# Daphnia magna APZ42_034381 (26S proteasome non-ATPase regulatory subunit 8)

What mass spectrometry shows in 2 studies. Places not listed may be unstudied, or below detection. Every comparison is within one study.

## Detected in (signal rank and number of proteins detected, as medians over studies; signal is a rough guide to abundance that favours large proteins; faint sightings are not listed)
whole body [rank 980 of 4400 (1 study)]
gut [rank 1200 of 5000 (1 study)]
whole organism [rank 1300 of 2300 (1 study)]